HIGD1A HIG1 domain family member 1A, mitochondrial, Homo sapiens (entries 1 to 171 of 342)

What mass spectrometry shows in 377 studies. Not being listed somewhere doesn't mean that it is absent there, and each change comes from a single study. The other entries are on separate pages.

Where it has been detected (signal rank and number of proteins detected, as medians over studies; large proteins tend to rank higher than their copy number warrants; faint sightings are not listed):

HPAF-II cells — rank 190 of 1900 (1 study)
myocardium — rank 360 of 6000 (1 study)
jejunal enterocytes — rank 390 of 6200 (1 study)
soleus muscle — rank 410 of 5800 (1 study)
LS174T cells — rank 430 of 6000 (1 study)
small intestine epithelium — rank 170 of 890 (1 study)
right atrial appendage — rank 390 of 3900 (1 study)
colon goblet cells — rank 520 of 6800 (1 study)
heart — rank 510 of 4300 (2 studies, 460 to 560)
CD4+ CAR-T cells — rank 640 of 5100 (1 study)
Huh7 cells — rank 780 of 7200 (7 studies, 96 to 3300)
PSN1 cells — rank 920 of 8900 (1 study)
jejunal mucosa — rank 790 of 6400 (1 study)
BEAS-2B cells — rank 500 of 2500 (1 study)
HEK293T cells (Homo sapiens with Human immunodeficiency virus 2) — rank 290 of 820 (1 study)
left ventricle — rank 800 of 5600 (4 studies, 370 to 1700)
T-REx-293 cells — rank 1000 of 8900 (1 study)
left ventricle myocardium — rank 570 of 2700 (2 studies, 540 to 600)
keratinocytes — rank 690 of 4000 (3 studies, 540 to 1000)
thoracic aorta — rank 910 of 6800 (1 study)
right ventricle myocardium — rank 610 of 2600 (1 study)
rectal cancer — rank 770 of 4000 (1 study)
1411H cells — rank 560 of 2100 (1 study)
CD8+ CAR-T cells — rank 1000 of 6400 (1 study)
colon organoids — rank 1100 of 7500 (1 study)
colon cancer cells — rank 1000 of 6100 (1 study)
HSC-6 cells — rank 750 of 3200 (1 study)
primary hepatocytes — rank 930 of 4900 (3 studies, 740 to 1200)
sperm — rank 960 of 5000 (3 studies, 810 to 1400)
HepG2 cells — rank 1200 of 7000 (10 studies, middle half 420 to 1700)
hepatocyte spheroids — rank 810 of 3200 (3 studies, 680 to 1200)
SK-N-BE(2)-C cells — rank 1000 of 4700 (1 study)
substantia nigra — rank 1100 of 5200 (1 study)
skeletal muscle myotubes — rank 910 of 3600 (1 study)
bile duct — rank 1000 of 4600 (1 study)
HepAD38 cells — rank 1000 of 4400 (1 study)
jejunal enteroids — rank 1300 of 6700 (1 study)
pancreatic ductal adenocarcinoma xenograft (Homo sapiens with Mus musculus) — rank 850 of 2800 (1 study)
ChiPS4 cells — rank 1000 of 3900 (1 study)
HepaRG cells — rank 760 of 2200 (2 studies, 620 to 910)
microglia — rank 1400 of 7200 (1 study)
hepatocyte-like cells — rank 960 of 3300 (1 study)
high-grade glioma — rank 1100 of 4600 (1 study)
skin organoid epidermis — rank 1500 of 7100 (1 study)
iPSC-derived cardiomyocytes — rank 1200 of 4600 (4 studies, 430 to 1900)
glomeruli — rank 510 of 790 (1 study)
transplanted colon organoids — rank 1300 of 4700 (1 study)
MEG-01 cells — rank 1600 of 7400 (1 study)
AC16 cells — rank 1500 of 6500 (2 studies, 1500 to 1600)
iPSC-derived endothelial cells — rank 1700 of 6700 (1 study)
KM12 cells — rank 1700 of 6700 (1 study)
U251 cells — rank 1700 of 6600 (2 studies, 620 to 2700)
hepatic progenitor cells — rank 1200 of 3400 (1 study)
Huh-7 Lunet cells — rank 1100 of 2700 (1 study)
macrophages — rank 1300 of 3900 (1 study)
HEK293 Flp-In cells — rank 2000 of 8400 (1 study)
epidermis — rank 940 of 1900 (1 study)
heart left ventricle — rank 1800 of 6800 (2 studies, 1200 to 2400)
HUVEC — rank 1900 of 7700 (2 studies, 1400 to 2400)
diffuse intrinsic pontine glioma cells — rank 1100 of 2600 (1 study)
LNCaP cells — rank 1800 of 6600 (3 studies, 1500 to 6000)
sensorimotor cortex — rank 1300 of 3200 (1 study)
coronary artery endothelial cells — rank 1600 of 4800 (1 study)
articular chondrocytes — rank 2000 of 7200 (1 study)
MIA PaCa-2 cells — rank 1900 of 6800 (3 studies, 1400 to 2600)
NIH:OVCAR-3 cells — rank 1600 of 4900 (1 study)
MKN45 cells — rank 1200 of 2400 (1 study)
THP-1 cells — rank 1500 of 4000 (5 studies, 870 to 3600)
middle temporal gyrus — rank 1400 of 3200 (1 study)
MCF10A cells — rank 2100 of 7300 (4 studies, 520 to 2500)
A2780 cells — rank 2000 of 6100 (4 studies, 1400 to 2900)
frontal cortex — rank 1800 of 5100 (2 studies, 1700 to 1900)
monocyte-derived macrophages — rank 1900 of 5800 (5 studies, 490 to 2700)
colon — rank 1700 of 4400 (2 studies, 680 to 2700)
hepatocytes — rank 1700 of 4300 (6 studies, 880 to 3600)
A431 cells — rank 2000 of 6200 (2 studies, 1100 to 3000)
IMR-90 cells — rank 2400 of 8500 (1 study)
iPSC-derived macrophages — rank 2200 of 7200 (2 studies, 1100 to 3300)
skin tumor — rank 2100 of 6500 (1 study)
Panc-1 cells — rank 2100 of 6600 (3 studies, 1600 to 3000)
HEK293 cells — rank 2200 of 6900 (17 studies, middle half 1600 to 2600)
UM-UC-3 cells — rank 1500 of 3100 (1 study)
prefrontal cortex — rank 1000 of 1500 (1 study)
occipital artery — rank 1700 of 4200 (1 study)
dermal fibroblasts — rank 2100 of 5900 (5 studies, 1600 to 2600)
H4 neuroglioma cells — rank 1600 of 3500 (1 study)
mesenchymal stem cells — rank 1400 of 2700 (1 study)
left atrium — rank 2000 of 5300 (1 study)
T24 cells — rank 2200 of 6400 (2 studies, 1700 to 2700)
melanoma — rank 2000 of 4800 (1 study)
peripheral blood AML blasts — rank 2100 of 5500 (1 study)
colon mucosa — rank 1600 of 3100 (2 studies, 1400 to 1800)
K562 cells — rank 2400 of 7000 (11 studies, middle half 1500 to 3200)
induced pluripotent stem cells — rank 2600 of 8000 (5 studies, 950 to 5300)
SK-MEL-239 cells — rank 2000 of 4700 (1 study)
NUGC-4 cells — rank 1400 of 2300 (1 study)
sonicate fluid — rank 1500 of 2700 (1 study)
cardiac organoids — rank 2400 of 6600 (1 study)
liver — rank 2200 of 5400 (8 studies, middle half 1500 to 3000)
HEK293T cells — rank 2400 of 6300 (18 studies, middle half 1500 to 3000)
iPSC-derived astrocytes — rank 2500 of 6900 (2 studies, 2000 to 2900)
U2OS cells — rank 2200 of 5200 (8 studies, middle half 1700 to 3000)
HAP1 cells — rank 2600 of 7400 (4 studies, 1700 to 3600)
92-1 cells — rank 1600 of 2900 (1 study)
glioblastoma stem cells — rank 1600 of 2900 (2 studies, 1400 to 1900)
granulosa cells — rank 1800 of 3400 (3 studies, 1700 to 1900)
embryonic stem cells — rank 2400 of 6000 (2 studies, 2300 to 2400)
A549-ACE2 cells — rank 2200 of 5100 (1 study)
IGROV1 cells — rank 2200 of 5200 (1 study)
SCC-25 cells — rank 1800 of 3300 (1 study)
SUIT-2 cells — rank 1400 of 2100 (1 study)
22Rv1 cells — rank 2500 of 6700 (3 studies, 1500 to 3000)
CD4+ T cells — rank 2700 of 7700 (2 studies, 2000 to 3400)
intracellular in epithelial cells (Pseudomonas aeruginosa with Homo sapiens) — rank 2000 of 4200 (1 study)
iPSC-derived cardiac cells — rank 2600 of 6800 (1 study)
intestinal epithelial cell monolayers — rank 2300 of 5500 (1 study)
paraganglioma — rank 1900 of 3500 (1 study)
right atrium — rank 2300 of 5200 (2 studies, 2000 to 2600)
OMM2.3 cells — rank 1800 of 3300 (1 study)
intermediate monocytes — rank 2000 of 4100 (1 study)
SU.86.86 cells — rank 2800 of 7900 (1 study)
SaOS-2 cells — rank 2700 of 7000 (1 study)
C3A cells — rank 1900 of 3400 (1 study)
DLD-1 cells — rank 2600 of 6600 (3 studies, 2300 to 2700)
brown adipocytes — rank 1800 of 3100 (1 study)
HBLAK cells — rank 1600 of 2400 (1 study)
A1847 cells — rank 2200 of 4400 (1 study)
SW620 cells — rank 2700 of 6800 (2 studies, 1500 to 4000)
A549-ACE2 cells (Homo sapiens with Severe acute respiratory syndrome coronavirus 2) — rank 2400 of 5200 (1 study)
monocytes — rank 2100 of 3900 (1 study)
A375 cells — rank 3000 of 8000 (3 studies, 1400 to 4900)
SW1463 cells — rank 3200 of 8600 (1 study)
SW480 cells — rank 3000 of 7800 (2 studies, 2600 to 3400)
umbilical vein endothelial cells — rank 2600 of 5600 (2 studies, 2500 to 2600)
SK-MEL-28 cells — rank 1900 of 3100 (1 study)
SUM159PT cells — rank 2500 of 5400 (2 studies, 1900 to 3200)
cerebellum — rank 2000 of 3300 (3 studies, 1300 to 2000)
OVCAR-3 cells — rank 3200 of 8700 (2 studies, 3000 to 3400)
adipocytes — rank 1900 of 3000 (1 study)
PEO1 cells — rank 2800 of 6300 (1 study)
iPSC-derived neurons — rank 2900 of 6900 (3 studies, 2000 to 3600)
kidney cortex — rank 2800 of 6200 (1 study)
ovarian tumor — rank 3200 of 8100 (2 studies, 1700 to 4700)
MDA-MB-231 cells — rank 2600 of 5100 (7 studies, 1200 to 3200)
carotid atherosclerotic plaque — rank 2400 of 4400 (1 study)
PC-3 cells — rank 3100 of 7200 (4 studies, 1600 to 4700)
RKO cells — rank 3100 of 7300 (3 studies, 2300 to 5100)
OV231 cells — rank 3100 of 7200 (1 study)
AGS cells — rank 2700 of 5300 (3 studies, 1400 to 2900)
craniopharyngioma — rank 2200 of 3600 (1 study)
glioblastoma primary cells — rank 2100 of 3200 (1 study)
MD55A3 cells — rank 3200 of 7700 (1 study)
MM.1S cells — rank 3100 of 6900 (2 studies, 2400 to 3800)
pancreatic duct-like organoids — rank 2300 of 3900 (1 study)
honeycomb cyst airway — rank 2200 of 3500 (1 study)
temporal artery — rank 2400 of 4200 (1 study)
Ishikawa cells — rank 2400 of 3900 (1 study)
THP-1 cells (Homo sapiens with Semliki Forest virus) — rank 2700 of 4900 (1 study)
urothelial tumoroids — rank 2400 of 3800 (1 study)
premotor cortex — rank 2300 of 3700 (1 study)
HCT116 cells — rank 2800 of 5300 (9 studies, middle half 2000 to 3000)
esophagus — rank 2500 of 4100 (2 studies, 1100 to 3800)
hippocampal graft (Homo sapiens with Mus musculus) — rank 3400 of 7600 (1 study)
CaOV3 cells — rank 2800 of 5000 (1 study)
temporal cortex — rank 2900 of 5300 (1 study)
HT-29 cells — rank 3600 of 8300 (4 studies, 2100 to 5100)
cerebral organoids — rank 3200 of 6500 (2 studies, 2900 to 3500)
OVSAHO cells — rank 2800 of 5000 (1 study)
LGG275 astrocytoma cells — rank 2900 of 5300 (1 study)
Ramos cells — rank 2700 of 4700 (2 studies, 1100 to 4400)
OPM-2 cells — rank 3600 of 8100 (1 study)